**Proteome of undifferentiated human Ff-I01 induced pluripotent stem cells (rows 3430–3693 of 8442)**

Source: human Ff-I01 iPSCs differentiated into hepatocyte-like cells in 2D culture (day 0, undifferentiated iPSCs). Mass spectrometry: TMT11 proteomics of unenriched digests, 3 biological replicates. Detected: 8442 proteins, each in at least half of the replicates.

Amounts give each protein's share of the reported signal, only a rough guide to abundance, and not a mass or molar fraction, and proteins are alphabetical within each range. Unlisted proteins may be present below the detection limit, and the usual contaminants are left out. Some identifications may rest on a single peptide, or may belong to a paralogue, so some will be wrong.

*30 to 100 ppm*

- AAR2
- ABCB7
- ACAD11
- ACSL1
- ADGRL2
- AFG2B
- ALG5
- AP1M2
- ASF1A
- ATG7
- ATP11A
- ATP2B4
- ATP6AP2
- ATP6V1D
- ATPAF1
- AURKB
- BAZ2A
- BPNT2
- BRCC3
- C11orf54
- C12orf43
- CBX2
- CDCA7L
- CDK5RAP2
- CDYL
- CEMIP2
- CHMP2B
- CLCC1
- CLTB
- CLU
- CRAT
- CXXC1
- DAXX
- DDX31
- DHRS7B
- DHX37
- DMXL1
- DOCK6
- DPP9
- ECD
- EEFSEC
- EIF4E2
- ELOA
- EMC7
- ERCC3
- ERMP1
- EXOC8
- FAM120B
- FAR1
- FBXO22
- FHL3
- FMNL2
- FSD1
- FUCA2
- GBA2
- GCFC2
- GEMIN6
- GGA1
- GPHN
- GTF2A2
- GUF1
- HERC4
- HKDC1
- HMOX1
- INTS7
- KDM5C
- KLC4
- LHPP
- MAP3K7
- MAPK8
- MGA
- MIER1
- MORC3
- MRPS10
- MSI2
- MTERF3
- MTMR6
- NCSTN
- NEDD1
- NOP9
- ODR4
- PBXIP1
- PCSK6
- PDE4DIP
- PHF10
- PLS1
- PLXNA1
- POLA2
- POLR2D
- PTGFRN
- QSOX2
- RAB25
- RTFDC1
- SEC62
- SEPT8
- SLAIN2
- SLC30A1
- SMARCD2
- SMIM20
- SPATS2
- SPOUT1
- STAT2
- STEEP1
- STK39
- STXBP1
- THADA
- THOC3
- TJAP1
- TMA7
- TMEM106B
- TMEM30A
- TNPO2
- TOLLIP
- TPP1
- TPRG1L
- TUBGCP3
- TXNRD2
- UBP1
- USP19
- UTP3
- VPS53
- YEATS4
- YY1
- ZNF346
- ZNF598

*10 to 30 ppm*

- ACOX3
- ADAM17
- ANO10
- APOO
- ARHGEF11
- ARIH2
- ARVCF
- ATG5
- ATOX1
- ATP5F1EP2
- BCL2L13
- BRAP
- BRD8
- BSDC1
- C9orf78
- CACTIN
- CAMSAP3
- CCDC43
- CCDC51
- CDCA8
- CEP170B
- CFAP20
- CHD8
- CHMP3
- CLEC16A
- CLPTM1
- COA4
- COMT
- COX17
- DENND4C
- DHRS1
- DHRS7
- ELMOD2
- ERGIC3
- ERLEC1
- EXTL2
- FBXL18
- FGFR1
- FHOD1
- FKBP9
- FN3K
- FOCAD
- GBE1
- GCC1
- GEMIN2
- GLRX
- GNB4
- GORASP2
- GRAMD1C
- HELZ
- IDH3B
- IGFBP2
- INTS10
- ISOC2
- KHDRBS3
- LCK
- LIPA
- LMO7
- LRRN1
- M6PR
- MAGED1
- MAPK15
- MCFD2
- MMAB
- MNAT1
- MRM3
- MRPS11
- MRPS21
- MRRF
- MYD88
- MYO5B
- NEMF
- NFATC2IP
- NHERF2
- NOA1
- NOM1
- NOP10
- NSMCE1
- NUDT3
- PACSIN3
- PCYT2
- PINX1
- PKN1
- PLCD1
- PLD2
- PNISR
- PNPLA6
- POLR1F
- POLR2I
- PPP1R12C
- PRC1
- PRKAR2B
- PRKCD
- PTPN2
- RAB5B
- RACGAP1
- RALBP1
- RBM42
- RDH14
- RMDN3
- RPS6KB2
- SAR1B
- SETD1A
- SKP2
- SLC44A2
- SLMAP
- SORBS3
- SQLE
- STX4
- SYNJ2
- TACC2
- TCF12
- TERF2IP
- TGS1
- TMEM87A
- TNIK
- TOR1AIP1
- TP53BP2
- TP53RK
- TRAPPC5
- TRIM56
- TSC2
- TTC38
- TTC9C
- TTI1
- TTI2
- TUBB2A
- TXN2
- UAP1
- USP4
- VPS51
- WDR59
- WDR89
- WRNIP1
- YRDC
- ZGPAT
- ZNF609
- ZNF687
- ZNRD2